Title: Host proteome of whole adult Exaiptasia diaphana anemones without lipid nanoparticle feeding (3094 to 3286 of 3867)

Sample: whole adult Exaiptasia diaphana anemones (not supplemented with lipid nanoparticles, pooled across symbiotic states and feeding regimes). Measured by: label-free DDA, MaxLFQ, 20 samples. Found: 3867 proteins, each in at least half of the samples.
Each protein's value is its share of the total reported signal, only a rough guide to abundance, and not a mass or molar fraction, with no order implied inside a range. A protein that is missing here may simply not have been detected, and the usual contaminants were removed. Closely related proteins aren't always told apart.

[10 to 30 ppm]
id,description
KXJ04192.1,MICOS complex subunit Mic27
KXJ04803.1,"Uncharacterized protein C05D11.1, partial"
KXJ05164.1,Lactadherin
KXJ05185.1,"Unconventional myosin-VI, partial"
KXJ05341.1,"T-complex protein 1 subunit theta, partial"
KXJ05851.1,Uncharacterized protein C1orf50-like
KXJ05900.1,HCLS1-binding protein 3
KXJ06071.1,NSFL1 cofactor p47
KXJ06174.1,"Rho GTPase-activating protein 44, partial"
KXJ06550.1,hypothetical protein AC249_AIPGENE14592
KXJ07555.1,"COP9 signalosome complex subunit 7b, partial"
KXJ07580.1,Iron/zinc purple acid phosphatase-like protein
KXJ08248.1,Cation-dependent mannose-6-phosphate receptor
KXJ08655.1,hypothetical protein AC249_AIPGENE4957
KXJ08670.1,hypothetical protein AC249_AIPGENE4960
KXJ08792.1,Bromodomain-containing protein 3
KXJ09837.1,Vitelline membrane outer layer protein 1-like
KXJ09968.1,Ran-binding protein 3
KXJ10455.1,putative protein methyltransferase MJ0928
KXJ10922.1,Transmembrane protease serine 9
KXJ11303.1,Peptidase M20 domain-containing protein 2
KXJ11759.1,ZP domain-containing protein
KXJ11797.1,Unconventional myosin-VIIa
KXJ11931.1,Peptidyl-prolyl cis-trans isomerase-like 3
KXJ11955.1,Venom factor
KXJ12124.1,Myotubularin-related protein 5
KXJ12290.1,Histamine N-methyltransferase A
KXJ12812.1,Leucine-rich repeat-containing protein 40
KXJ12846.1,hypothetical protein AC249_AIPGENE8819
KXJ12874.1,Dynactin subunit 4
KXJ13088.1,Mitochondrial import receptor subunit TOM40-like
KXJ13130.1,MOB kinase activator 1B
KXJ13193.1,hypothetical protein AC249_AIPGENE14997
KXJ13296.1,Toxin CaTX-A
KXJ13406.1,Peptidase M20 domain-containing protein 2
KXJ13439.1,Acid ceramidase
KXJ13442.1,Toxin CrTX-A
KXJ13474.1,WASH complex subunit 7
KXJ13823.1,Signal recognition particle 19 kDa protein
KXJ14044.1,SH3 domain-binding glutamic acid-rich-like protein 3
KXJ14047.1,S-adenosylmethionine decarboxylase proenzyme
KXJ14094.1,hypothetical protein AC249_AIPGENE25222
KXJ14435.1,Phosphatidylinositol 4-kinase type 2-alpha
KXJ14593.1,Gamma-butyrobetaine dioxygenase
KXJ14652.1,Phosphatidylinositide phosphatase SAC1-B
KXJ15057.1,WASH complex subunit FAM21
KXJ15089.1,Nephrocystin-3
KXJ15117.1,Ropporin-1-like protein
KXJ15327.1,Prolyl 4-hydroxylase subunit alpha-2
KXJ15590.1,Protein FAM172A
KXJ15712.1,Phospholysine phosphohistidine inorganic pyrophosphate phosphatase
KXJ15716.1,Delta-1-pyrroline-5-carboxylate synthase
KXJ16033.1,putative skeletal organic matrix protein 5
KXJ16286.1,hypothetical protein AC249_AIPGENE28265
KXJ16308.1,Endothelin-converting enzyme 1
KXJ16533.1,putative universal stress protein SE-1385
KXJ16605.1,MAM and LDL-receptor class A domain-containing protein 2
KXJ16686.1,"Hydroxymethylglutaryl-CoA synthase, cytoplasmic"
KXJ16911.1,3-hydroxyacyl-CoA dehydrogenase type-2
KXJ16937.1,hypothetical protein AC249_AIPGENE247
KXJ17451.1,Rho GTPase-activating protein 24
KXJ17469.1,BRO1 domain-containing protein BROX
KXJ17578.1,hypothetical protein AC249_AIPGENE24400
KXJ17621.1,N-substituted formamide deformylase
KXJ17629.1,Cochlin
KXJ17634.1,Pre-mRNA-splicing factor RBM22
KXJ17708.1,
KXJ18086.1,hypothetical protein AC249_AIPGENE8555
KXJ18204.1,"Dynein light chain 1, axonemal"
KXJ18321.1,Ectonucleotide pyrophosphatase/phosphodiesterase family member 3
KXJ18551.1,Nose resistant to fluoxetine protein 6
KXJ18612.1,Glyoxylate/hydroxypyruvate reductase A
KXJ18658.1,hypothetical protein AC249_AIPGENE3779
KXJ18718.1,G-protein-signaling modulator 1
KXJ19080.1,E3 ubiquitin-protein ligase MIB1
KXJ19331.1,"Steroid 17-alpha-hydroxylase/17,20 lyase"
KXJ19786.1,Protein RCC2-like
KXJ19893.1,Histone deacetylase 6
KXJ20021.1,Fibrinogen C domain-containing protein 1
KXJ20055.1,DNA-binding protein P3A2
KXJ20159.1,Cytochrome P450 4F5
KXJ20365.1,Cystathionine beta-synthase
KXJ20407.1,"Acyl-coenzyme A thioesterase 9, mitochondrial"
KXJ20429.1,Retinol dehydrogenase 8
KXJ20443.1,FAD-dependent oxidoreductase domain-containing protein 2
KXJ20710.1,Geranylgeranyl pyrophosphate synthase
KXJ20904.1,Tubulin alpha-3 chain
KXJ20949.1,Alpha/beta hydrolase domain-containing protein 14A
KXJ21117.1,Deoxyribonuclease-1
KXJ21131.1,SWI/SNF complex subunit SMARCC2
KXJ21176.1,Dual serine/threonine and tyrosine protein kinase
KXJ22064.1,hypothetical protein AC249_AIPGENE3543
KXJ22307.1,hypothetical protein AC249_AIPGENE21165
KXJ22445.1,"Phosphatidylinositol 3,4,5-trisphosphate 3-phosphatase TPTE2"
KXJ22531.1,Electroneutral sodium bicarbonate exchanger 1
KXJ22640.1,putative methyltransferase-like C25B8.10
KXJ22848.1,Sodium- and chloride-dependent GABA transporter 2
KXJ22900.1,Pericentriolar material 1 protein
KXJ23111.1,Charged multivesicular body protein 3
KXJ23141.1,ZP domain-containing protein
KXJ23156.1,Protein Flattop-like
KXJ23171.1,Carbonic anhydrase 7
KXJ23219.1,hypothetical protein AC249_AIPGENE3848
KXJ23338.1,Vesicle-trafficking protein SEC22a
KXJ23472.1,Transmembrane protease serine 6
KXJ23487.1,Huntingtin-interacting protein K
KXJ23966.1,hypothetical protein AC249_AIPGENE181
KXJ24139.1,C-Jun-amino-terminal kinase-interacting protein 3
KXJ24279.1,ER membrane protein complex subunit 8
KXJ24397.1,Alpha-taxilin
KXJ24414.1,Radial spoke head protein 3-like
KXJ24505.1,hypothetical protein AC249_AIPGENE9641
KXJ24525.1,Neurobeachin
KXJ24777.1,Radial spoke head protein 9-like
KXJ24800.1,Protein NDRG3
KXJ24928.1,ZP domain-containing protein
KXJ25100.1,La-related protein 4
KXJ25381.1,Exportin-T
KXJ25643.1,Cytochrome P450 3A27
KXJ25649.1,Ubiquitin-conjugating enzyme E2 G2
KXJ25681.1,hypothetical protein AC249_AIPGENE26670
KXJ25727.1,Fucose-1-phosphate guanylyltransferase
KXJ25826.1,Ubiquitin carboxyl-terminal hydrolase 15
KXJ25929.1,Uncharacterized protein C15orf26-like
KXJ25984.1,Nuclear cap-binding protein subunit 1
KXJ26177.1,Dedicator of cytokinesis protein 9
KXJ26280.1,Hormonally up-regulated neu tumor-associated kinase
KXJ26933.1,Serine/threonine-protein kinase prp4
KXJ27012.1,hypothetical protein AC249_AIPGENE10041
KXJ27049.1,Ankyrin repeat and sterile alpha motif domain-containing protein 1B
KXJ27060.1,"Sushi, von Willebrand factor type A, EGF and pentraxin domain-containing protein 1"
KXJ27085.1,hypothetical protein AC249_AIPGENE13767
KXJ27120.1,85/88 kDa calcium-independent phospholipase A2
KXJ27152.1,hypothetical protein AC249_AIPGENE13726
KXJ27159.1,Endothelin-converting enzyme 2
KXJ27295.1,Splicing factor 3B subunit 3
KXJ27373.1,Ubiquitin carboxyl-terminal hydrolase 10-A
KXJ27775.1,Amiloride-sensitive amine oxidase [copper-containing]
KXJ27872.1,Coiled-coil and C2 domain-containing protein 1-like
KXJ27988.1,cAMP-responsive element modulator
KXJ28050.1,hypothetical protein AC249_AIPGENE21728
KXJ28072.1,Ciliogenesis-associated TTC17-interacting protein
KXJ28135.1,COMM domain-containing protein 3
KXJ28158.1,N-chimaerin
KXJ28309.1,ATP-dependent RNA helicase DDX42
KXJ28338.1,RNA-binding protein 45
KXJ28579.1,COP9 signalosome complex subunit 1
KXJ28626.1,Mitochondrial dicarboxylate carrier
KXJ29004.1,Tektin-1
KXJ29111.1,Sphingomyelin phosphodiesterase 4
KXJ29128.1,Ras-related protein Rab-35
KXJ29223.1,Replication protein A 70 kDa DNA-binding subunit
KXJ29556.1,TNF receptor-associated factor 3
KXJ29561.1,Uridine-cytidine kinase 2
KXJ29640.1,hypothetical protein AC249_AIPGENE18486
KXJ29676.1,Alpha-catulin
KXJ29834.1,Arf-GAP domain and FG repeat-containing protein 1
KXJ30118.1,hypothetical protein AC249_AIPGENE13174

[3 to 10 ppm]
id,name
KXJ04495.1,"Eukaryotic translation initiation factor 4 gamma 1, partial"
KXJ05306.1,"Cullin-associated NEDD8-dissociated protein 1, partial"
KXJ05502.1,hypothetical protein AC249_AIPGENE18155
KXJ06137.1,"Transient receptor potential cation channel subfamily A member 1, partial"
KXJ06944.1,Small integral membrane protein 13
KXJ07851.1,hypothetical protein AC249_AIPGENE27256
KXJ08227.1,"cGMP-inhibited 3',5'-cyclic phosphodiesterase A"
KXJ08680.1,hypothetical protein AC249_AIPGENE7705
KXJ10106.1,RalBP1-associated Eps domain-containing protein 1
KXJ11046.1,Peroxisomal N(1)-acetyl-spermine/spermidine oxidase
KXJ11842.1,ELKS/Rab6-interacting/CAST family member 1
KXJ12419.1,hypothetical protein AC249_AIPGENE879
KXJ12712.1,Fibrinogen-like protein A
KXJ13495.1,Conserved oligomeric Golgi complex subunit 5
KXJ13966.1,ETS domain-containing protein Elk-1
KXJ17777.1,Protein CDV3-like
KXJ17985.1,Toll-interacting protein
KXJ18056.1,Nucleoside diphosphate kinase-like 5
KXJ18793.1,Pirin-like protein
KXJ19071.1,Copper chaperone for superoxide dismutase
KXJ19687.1,Oncoprotein-induced transcript 3 protein
KXJ20225.1,hypothetical protein AC249_AIPGENE15972
KXJ20382.1,Synaptic vesicle membrane protein VAT-1-like
KXJ21543.1,Endothelin-converting enzyme 1
KXJ23121.1,Kidney mitochondrial carrier protein 1
KXJ23290.1,Dolichyl-diphosphooligosaccharide--protein glycosyltransferase subunit STT3B
KXJ23346.1,Mitochondrial ubiquitin ligase activator of NFKB 1
KXJ24768.1,hypothetical protein AC249_AIPGENE20957
KXJ25407.1,Metalloreductase STEAP3
KXJ25496.1,Calmodulin
KXJ25963.1,Ubiquitin-associated protein 2
KXJ26393.1,Phospholipase A2
KXJ26560.1,Tether containing UBX domain for GLUT4
KXJ26581.1,Glutamyl aminopeptidase
KXJ28293.1,DnaJ-like subfamily C member 22